**Vitexin**

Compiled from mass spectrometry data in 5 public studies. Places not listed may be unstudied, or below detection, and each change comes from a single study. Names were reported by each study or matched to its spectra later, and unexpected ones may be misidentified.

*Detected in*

* small intestine contents (Mus musculus): 2 studies
* stool (Homo sapiens): 1 study
* cecal contents (Mus musculus): 1 study
* cecal contents (Mus musculus with Eggerthella lenta): 1 study
* large intestine contents (Mus musculus): 1 study
* large intestine contents (Mus musculus with Eggerthella lenta): 1 study
* small intestine contents (Mus musculus with Eggerthella lenta): 1 study
* flag leaf (Oryza sativa): 1 study
* feces (microbial community with Homo sapiens): 1 study